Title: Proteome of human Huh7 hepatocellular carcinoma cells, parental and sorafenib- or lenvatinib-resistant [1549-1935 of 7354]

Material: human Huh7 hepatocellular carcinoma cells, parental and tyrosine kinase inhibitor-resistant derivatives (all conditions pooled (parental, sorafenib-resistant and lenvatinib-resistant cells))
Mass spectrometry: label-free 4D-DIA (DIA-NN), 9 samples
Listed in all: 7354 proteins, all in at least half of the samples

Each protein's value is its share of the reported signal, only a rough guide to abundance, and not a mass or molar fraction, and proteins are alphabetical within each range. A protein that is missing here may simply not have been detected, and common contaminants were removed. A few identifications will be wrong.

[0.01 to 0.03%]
gene,name
ABHD16A,Phosphatidylserine lipase ABHD16A
ABI1,Abl interactor 1
ACO1,Cytoplasmic aconitate hydratase
ACOT8,Acyl-coenzyme A thioesterase 8
ACP1,Low molecular weight phosphotyrosine protein phosphatase
ACP2,Lysosomal acid phosphatase
ADSS2,Adenylosuccinate synthetase isozyme 2
AGFG2,Arf-GAP domain and FG repeat-containing protein 2
AGR2,Anterior gradient protein 2 homolog
AIG1,Androgen-induced gene 1 protein
AKAP8,A-kinase anchor protein 8
ALDH4A1,"Delta-1-pyrroline-5-carboxylate dehydrogenase, mitochondrial"
ALDH9A1,4-trimethylaminobutyraldehyde dehydrogenase
ALG1,Chitobiosyldiphosphodolichol beta-mannosyltransferase
ALG12,"Dol-P-Man:Man(7)GlcNAc(2)-PP-Dol alpha-1,6-mannosyltransferase"
ALG8,"Dolichyl pyrophosphate Glc1Man9GlcNAc2 alpha-1,3-glucosyltransferase"
AMACR,Alpha-methylacyl-CoA racemase
ANP32B,Acidic leucine-rich nuclear phosphoprotein 32 family member B
ANPEP,Aminopeptidase N
ANXA11,Annexin A11
ANXA7,Annexin A7
ARF4,ADP-ribosylation factor 4
ARF6,ADP-ribosylation factor 6
ARL1,ADP-ribosylation factor-like protein 1
ARMC10,Armadillo repeat-containing protein 10
ARMCX3,Armadillo repeat-containing X-linked protein 3
ARPC1B,Actin-related protein 2/3 complex subunit 1B
ARPC5,Actin-related protein 2/3 complex subunit 5
ASGR2,Asialoglycoprotein receptor 2
ATXN2L,Ataxin-2-like protein
B3GAT3,Galactosylgalactosylxylosylprotein 3-beta-glucuronosyltransferase 3
BAG6,Large proline-rich protein BAG6
BAZ1B,Tyrosine-protein kinase BAZ1B
BLMH,Bleomycin hydrolase
C11orf98,Uncharacterized protein C11orf98
C19orf47,Uncharacterized protein C19orf47
C4A,Complement C4-A
CACYBP,Calcyclin-binding protein
CAND1,Cullin-associated NEDD8-dissociated protein 1
CAPNS1,Calpain small subunit 1
CCAR1,Cell division cycle and apoptosis regulator protein 1
CCN1,CCN family member 1
CD14,Monocyte differentiation antigen CD14
CDC40,Pre-mRNA-processing factor 17
CDC73,Parafibromin
CDH1,Cadherin-1
CENPV,Centromere protein V
CHCHD1,Small ribosomal subunit protein mS37
CHERP,Calcium homeostasis endoplasmic reticulum protein
CHMP1B,Charged multivesicular body protein 1b
CHP1,Calcineurin B homologous protein 1
CISD2,CDGSH iron-sulfur domain-containing protein 2
CLCN7,H(+)/Cl(-) exchange transporter 7
CLPB,Mitochondrial disaggregase
CMAS,N-acylneuraminate cytidylyltransferase
CNN2,Calponin-2
COL14A1,Collagen alpha-1(XIV) chain
COMT,Catechol O-methyltransferase
COPG1,Coatomer subunit gamma-1
CORO1B,Coronin-1B
CPM,Carboxypeptidase M
CPNE3,Copine-3
CPSF1,Cleavage and polyadenylation specificity factor subunit 1
CPSF2,Cleavage and polyadenylation specificity factor subunit 2
CPSF3,Cleavage and polyadenylation specificity factor subunit 3
CRTAP,Cartilage-associated protein
CSE1L,Exportin-2
CSNK2A1,Casein kinase II subunit alpha
CSNK2A2,Casein kinase II subunit alpha'
CST3,Cystatin-C
CSTF3,Cleavage stimulation factor subunit 3
CTCF,Transcriptional repressor CTCF
CTNNBL1,Beta-catenin-like protein 1
CTSZ,Cathepsin Z
CUTA,Protein CutA
CYP1A1,Cytochrome P450 1A1
DCTN2,Dynactin subunit 2
DDX56,Probable ATP-dependent RNA helicase DDX56
DHRS7B,Dehydrogenase/reductase SDR family member 7B
DHX30,ATP-dependent RNA helicase DHX30
DMAP1,DNA methyltransferase 1-associated protein 1
DNAJC10,DnaJ homolog subfamily C member 10
DNAJC19,Mitochondrial import inner membrane translocase subunit TIM14
DNAJC3,DnaJ homolog subfamily C member 3
DNAJC8,DnaJ homolog subfamily C member 8
DNM2,Dynamin-2
DNMT1,DNA (cytosine-5)-methyltransferase 1
DNTTIP2,Deoxynucleotidyltransferase terminal-interacting protein 2
DRG1,Developmentally-regulated GTP-binding protein 1
DSG2,Desmoglein-2
DUT,"Deoxyuridine 5'-triphosphate nucleotidohydrolase, mitochondrial"
DYNC1I2,Cytoplasmic dynein 1 intermediate chain 2
DYNC1LI1,Cytoplasmic dynein 1 light intermediate chain 1
DYNLT1,Dynein light chain Tctex-type 1
EDC4,Enhancer of mRNA-decapping protein 4
EFEMP1,EGF-containing fibulin-like extracellular matrix protein 1
EHHADH,Peroxisomal bifunctional enzyme
EI24,Etoposide-induced protein 2.4 homolog
EIF3D,Eukaryotic translation initiation factor 3 subunit D
EIF3F,Eukaryotic translation initiation factor 3 subunit F
EIF3H,Eukaryotic translation initiation factor 3 subunit H
EIF3L,Eukaryotic translation initiation factor 3 subunit L
EIF4E,Eukaryotic translation initiation factor 4E
EMC3,ER membrane protein complex subunit 3
EMC7,Endoplasmic reticulum membrane protein complex subunit 7
ENAH,Protein enabled homolog
ENDOG,"Endonuclease G, mitochondrial"
ERC1,ELKS/Rab6-interacting/CAST family member 1
ERGIC2,Endoplasmic reticulum-Golgi intermediate compartment protein 2
EXOSC10,Exosome complex component 10
EXOSC9,Exosome complex component RRP45
FADS1,Acyl-CoA (8-3)-desaturase
FAHD2A,"Oxaloacetate tautomerase FAHD2A, mitochondrial"
FARSB,Phenylalanine--tRNA ligase beta subunit
FKBP8,Peptidyl-prolyl cis-trans isomerase FKBP8
FNDC3A,Fibronectin type-III domain-containing protein 3A
FXN,"Frataxin, mitochondrial"
GAA,Lysosomal alpha-glucosidase
GABARAPL2,Gamma-aminobutyric acid receptor-associated protein-like 2
GATC,"Glutamyl-tRNA(Gln) amidotransferase subunit C, mitochondrial"
GATM,"Glycine amidinotransferase, mitochondrial"
GDPD1,Lysophospholipase D GDPD1
GET3,ATPase GET3
GFPT1,Glutamine--fructose-6-phosphate aminotransferase [isomerizing] 1
GJA1,Gap junction alpha-1 protein
GNL2,Nucleolar GTP-binding protein 2
GOLGB1,Golgin subfamily B member 1
GOLIM4,Golgi integral membrane protein 4
GPAA1,GPI-anchor transamidase component GPAA1
GPAT3,Glycerol-3-phosphate acyltransferase 3
GPAT4,Glycerol-3-phosphate acyltransferase 4
GPC3,Glypican-3
GSN,Gelsolin
HACD2,Very-long-chain (3R)-3-hydroxyacyl-CoA dehydratase 2
HCFC1,Host cell factor C1
HDAC2,Histone deacetylase 2
HEBP1,Heme-binding protein 1
HERC2,E3 ubiquitin-protein ligase HERC2
HGS,Hepatocyte growth factor-regulated tyrosine kinase substrate
HIBCH,"3-hydroxyisobutyryl-CoA hydrolase, mitochondrial"
HMGN1,Non-histone chromosomal protein HMG-14
HS2ST1,Heparan sulfate 2-O-sulfotransferase 1
HSBP1,Heat shock factor-binding protein 1
HSD17B8,(3R)-3-hydroxyacyl-CoA dehydrogenase
HSP90AB4P,Putative heat shock protein HSP 90-beta 4
IDE,Insulin-degrading enzyme
IK,Protein Red
IKBIP,Inhibitor of nuclear factor kappa-B kinase-interacting protein
IMPDH1,Inosine-5'-monophosphate dehydrogenase 1
INTS13,Integrator complex subunit 13
IPO4,Importin-4
IPO5,Importin-5
ISCU,Iron-sulfur cluster assembly enzyme ISCU
ISG15,Ubiquitin-like protein ISG15
ISOC2,Isochorismatase domain-containing protein 2
ITGA1,Integrin alpha-1
ITGA5,Integrin alpha-5
ITM2C,Integral membrane protein 2C
IWS1,Protein IWS1 homolog
KRAS,GTPase KRas
KRI1,Protein KRI1 homolog
KRR1,KRR1 small subunit processome component homolog
L2HGDH,"L-2-hydroxyglutarate dehydrogenase, mitochondrial"
LAMB1,Laminin subunit beta-1
LAMTOR2,Ragulator complex protein LAMTOR2
LCLAT1,Lysocardiolipin acyltransferase 1
LCP1,Plastin-2
LDAH,Lipid droplet-associated hydrolase
LEMD3,Inner nuclear membrane protein Man1
LEPR,Leptin receptor
LGALS3,Galectin-3
LIN7A,Protein lin-7 homolog A
LNPK,Endoplasmic reticulum junction formation protein lunapark
LPGAT1,Acyl-CoA:lysophosphatidylglycerol acyltransferase 1
LRP1,Prolow-density lipoprotein receptor-related protein 1
LRRC47,Leucine-rich repeat-containing protein 47
LSM3,U6 snRNA-associated Sm-like protein LSm3
LYAR,Cell growth-regulating nucleolar protein
LYRM7,Complex III assembly factor LYRM7
MAGEB2,Melanoma-associated antigen B2
MAN2B1,Lysosomal alpha-mannosidase
MAPK1,Mitogen-activated protein kinase 1
MAPRE1,Microtubule-associated protein RP/EB family member 1
MCCC1,"Methylcrotonoyl-CoA carboxylase subunit alpha, mitochondrial"
MCM3,DNA replication licensing factor MCM3
MCM5,DNA replication licensing factor MCM5
MCU,"Calcium uniporter protein, mitochondrial"
METAP1,Methionine aminopeptidase 1
MGAT1,"Alpha-1,3-mannosyl-glycoprotein 2-beta-N-acetylglucosaminyltransferase"
MICAL2,[F-actin]-monooxygenase MICAL2
MINPP1,Multiple inositol polyphosphate phosphatase 1
MLF2,Myeloid leukemia factor 2
MPDU1,Mannose-P-dolichol utilization defect 1 protein
MPZL1,Myelin protein zero-like protein 1
MRPL15,Large ribosomal subunit protein uL15m
MRPL17,Large ribosomal subunit protein bL17m
MRPL20,Large ribosomal subunit protein bL20m
MRPL27,Large ribosomal subunit protein bL27m
MRPL28,Large ribosomal subunit protein bL28m
MRPL43,Large ribosomal subunit protein mL43
MRPL44,Large ribosomal subunit protein mL44
MRPL48,Large ribosomal subunit protein mL48
MRPL49,Large ribosomal subunit protein mL49
MRPL53,Large ribosomal subunit protein mL53
MRPS11,Small ribosomal subunit protein uS11m
MRPS14,Small ribosomal subunit protein uS14m
MRPS25,Small ribosomal subunit protein mS25
MRPS30,Large ribosomal subunit protein mL65
MRPS5,Small ribosomal subunit protein uS5m
MRRF,"Ribosome-recycling factor, mitochondrial"
MTFMT,"Methionyl-tRNA formyltransferase, mitochondrial"
MYCBP,c-Myc-binding protein
MYOF,Myoferlin
NAMPT,Nicotinamide phosphoribosyltransferase
NANS,N-acetylneuraminate-9-phosphate synthase
NASP,Nuclear autoantigenic sperm protein
NDC1,Nucleoporin NDC1
NDUFA11,NADH dehydrogenase [ubiquinone] 1 alpha subcomplex subunit 11
NDUFA7,NADH dehydrogenase [ubiquinone] 1 alpha subcomplex subunit 7
NDUFAF4,NADH dehydrogenase [ubiquinone] 1 alpha subcomplex assembly factor 4
NDUFB6,NADH dehydrogenase [ubiquinone] 1 beta subcomplex subunit 6
NDUFB8,"NADH dehydrogenase [ubiquinone] 1 beta subcomplex subunit 8, mitochondrial"
NDUFB9,NADH dehydrogenase [ubiquinone] 1 beta subcomplex subunit 9
NDUFS4,"NADH dehydrogenase [ubiquinone] iron-sulfur protein 4, mitochondrial"
NDUFS5,NADH dehydrogenase [ubiquinone] iron-sulfur protein 5
NIPBL,Nipped-B-like protein
NMT1,Glycylpeptide N-tetradecanoyltransferase 1
NOL10,Nucleolar protein 10
NOL6,Nucleolar protein 6
NOP16,Nucleolar protein 16
NOP53,Ribosome biogenesis protein NOP53
NSFL1C,NSFL1 cofactor p47
NUFIP2,FMR1-interacting protein NUFIP2
NUMA1,Nuclear mitotic apparatus protein 1
NUP50,Nuclear pore complex protein Nup50
NUP85,Nuclear pore complex protein Nup85
OXA1L,Mitochondrial inner membrane protein OXA1L
P2RX4,P2X purinoceptor 4
PALS2,Protein PALS2
PAM16,Mitochondrial import inner membrane translocase subunit TIM16
PCMT1,Protein-L-isoaspartate(D-aspartate) O-methyltransferase
PCNP,PEST proteolytic signal-containing nuclear protein
PDPR,"Pyruvate dehydrogenase phosphatase regulatory subunit, mitochondrial"
PECR,Peroxisomal trans-2-enoyl-CoA reductase
PEX14,Peroxisomal membrane protein PEX14
PEX16,Peroxisomal membrane protein PEX16
PHF6,PHD finger protein 6
PKP3,Plakophilin-3
PLCG1,"1-phosphatidylinositol 4,5-bisphosphate phosphodiesterase gamma-1"
PNPLA8,Calcium-independent phospholipase A2-gamma
POM121,Nuclear envelope pore membrane protein POM 121
PPP1CB,Serine/threonine-protein phosphatase PP1-beta catalytic subunit
PPP2CB,Serine/threonine-protein phosphatase 2A catalytic subunit beta isoform
PRAF2,PRA1 family protein 2
PRKAR1A,cAMP-dependent protein kinase type I-alpha regulatory subunit
PRPF4,U4/U6 small nuclear ribonucleoprotein Prp4
PSAT1,Phosphoserine aminotransferase
PSIP1,PC4 and SFRS1-interacting protein
PSMA2,Proteasome subunit alpha type-2
PSMD7,26S proteasome non-ATPase regulatory subunit 7
PSME2,Proteasome activator complex subunit 2
PSME3,Proteasome activator complex subunit 3
PTGES3,Prostaglandin E synthase 3
PTPRF,Receptor-type tyrosine-protein phosphatase F
PTRH2,"Peptidyl-tRNA hydrolase 2, mitochondrial"
PTRHD1,Putative peptidyl-tRNA hydrolase PTRHD1
PTTG1IP,Pituitary tumor-transforming gene 1 protein-interacting protein
QSOX2,Sulfhydryl oxidase 2
RAB13,Ras-related protein Rab-13
RAB1A,Ras-related protein Rab-1A
RAB43,Ras-related protein Rab-43
RAB8A,Ras-related protein Rab-8A
RABL3,Rab-like protein 3
RAD21,Double-strand-break repair protein rad21 homolog
RARS2,"Probable arginine--tRNA ligase, mitochondrial"
RAVER1,Ribonucleoprotein PTB-binding 1
RBM10,RNA-binding protein 10
RBMS1,"RNA-binding motif, single-stranded-interacting protein 1"
RCL1,RNA 3'-terminal phosphate cyclase-like protein
RCN2,Reticulocalbin-2
RECQL,ATP-dependent DNA helicase Q1
REXO4,RNA exonuclease 4
RFC5,Replication factor C subunit 5
RHOB,Rho-related GTP-binding protein RhoB
RIOX2,Ribosomal oxygenase 2
RMDN1,Regulator of microtubule dynamics protein 1
RNGTT,mRNA-capping enzyme
RNH1,Ribonuclease inhibitor
RPL7L1,Ribosomal protein uL30-like
RPRD1B,Regulation of nuclear pre-mRNA domain-containing protein 1B
RPS26/RPS26P11,Small ribosomal subunit protein eS26
RSL24D1,Probable ribosome biogenesis protein RLP24
SART1,U4/U6.U5 tri-snRNP-associated protein 1
SART3,"Spliceosome associated factor 3, U4/U6 recycling protein"
SCAMP4,Secretory carrier-associated membrane protein 4
SCRIB,Protein scribble homolog
SDC1,Syndecan-1
SDC4,Syndecan-4
SDCBP,Syndecan binding protein
SDHC,"Succinate dehydrogenase cytochrome b560 subunit, mitochondrial"
SEC23A,Protein transport protein Sec23A
SEPTIN2,Septin-2
SF3B4,Splicing factor 3B subunit 4
SGPL1,Sphingosine-1-phosphate lyase 1
SKP1,S-phase kinase-associated protein 1
SLC12A9,Solute carrier family 12 member 9
SLC17A5,Sialin
SLC25A22,Mitochondrial glutamate carrier 1
SLC2A1,"Solute carrier family 2, facilitated glucose transporter member 1"
SLC35A4,SLC35A4 upstream open reading frame protein
SLC7A2,Cationic amino acid transporter 2
SMARCA1,SWI/SNF-related matrix-associated actin-dependent regulator of chromatin subfamily A member 1
SMARCB1,SWI/SNF-related matrix-associated actin-dependent regulator of chromatin subfamily B member 1
SMARCC2,SWI/SNF complex subunit SMARCC2
SMC3,Structural maintenance of chromosomes protein 3
SMCHD1,Structural maintenance of chromosomes flexible hinge domain-containing protein 1
SNTB2,Beta-2-syntrophin
SNX3,Sorting nexin-3
SOD1,Superoxide dismutase [Cu-Zn]
SPRYD7,SPRY domain-containing protein 7
SRBD1,S1 RNA-binding domain-containing protein 1
SRP72,Signal recognition particle subunit SRP72
SRRM1,Serine/arginine repetitive matrix protein 1
SRSF6,Serine/arginine-rich splicing factor 6
STAG2,Cohesin subunit SA-2
STAT1,Signal transducer and activator of transcription 1-alpha/beta
STAU1,Double-stranded RNA-binding protein Staufen homolog 1
STEAP3,Metalloreductase STEAP3
STX12,Syntaxin-12
STX17,Syntaxin-17
STX18,Syntaxin-18
STX5,Syntaxin-5
STXBP3,Syntaxin-binding protein 3
SUGT1,Protein SGT1 homolog
SUMF2,Inactive C-alpha-formylglycine-generating enzyme 2
SUMO1,Small ubiquitin-related modifier 1
SUPT4H1,Transcription elongation factor SPT4
SUPT5H,Transcription elongation factor SPT5
TBCA,Tubulin-specific chaperone A
TBL1XR1,F-box-like/WD repeat-containing protein TBL1XR1
TBL3,Transducin beta-like protein 3
TBRG4,FAST kinase domain-containing protein 4
TEX10,Testis-expressed protein 10
THOC2,THO complex subunit 2
THOC3,THO complex subunit 3
TIA1,Cytotoxic granule associated RNA binding protein TIA1
TIMM10B,Mitochondrial import inner membrane translocase subunit Tim10 B
TIMM8A,Mitochondrial import inner membrane translocase subunit Tim8 A
TM9SF2,Transmembrane 9 superfamily member 2
TMEM11,"Transmembrane protein 11, mitochondrial"
TMEM192,Transmembrane protein 192
TMEM33,Transmembrane protein 33
TMEM38B,Trimeric intracellular cation channel type B
TMEM70,"Transmembrane protein 70, mitochondrial"
TMT1A,Thiol S-methyltransferase TMT1A
TMX4,Thioredoxin-related transmembrane protein 4
TNFRSF10A,Tumor necrosis factor receptor superfamily member 10A
TOM1,Target of Myb1 membrane trafficking protein
TPD52,Tumor protein D52
TPX2,Targeting protein for Xklp2
TRIM25,E3 ubiquitin/ISG15 ligase TRIM25
TRIR,Telomerase RNA component interacting RNase
TVP23B,Golgi apparatus membrane protein TVP23 homolog B
TXNRD1,"Thioredoxin reductase 1, cytoplasmic"
U2SURP,U2 snRNP-associated SURP motif-containing protein
UBE2M,NEDD8-conjugating enzyme Ubc12
UBE2V1,Ubiquitin-conjugating enzyme E2 variant 1
UBL4A,Ubiquitin-like protein 4A
UBL5,Ubiquitin-like protein 5
UBXN4,UBX domain-containing protein 4
UPF1,Regulator of nonsense transcripts 1
USP10,Ubiquitin carboxyl-terminal hydrolase 10
USP39,Ubiquitin carboxyl-terminal hydrolase 39
UTP18,U3 small nucleolar RNA-associated protein 18 homolog
UTRN,Utrophin
VAPB,Vesicle-associated membrane protein-associated protein B/C
VASP,Vasodilator-stimulated phosphoprotein
VPS35,Vacuolar protein sorting-associated protein 35
WDFY1,WD repeat and FYVE domain-containing protein 1
WDR36,WD repeat-containing protein 36
WDR46,WD repeat-containing protein 46
WDR5,WD repeat-containing protein 5
WDR75,WD repeat-containing protein 75
YARS1,"Tyrosine--tRNA ligase, cytoplasmic"
YARS2,"Tyrosine--tRNA ligase, mitochondrial"
YES1,Tyrosine-protein kinase Yes
ZNF207,BUB3-interacting and GLEBS motif-containing protein ZNF207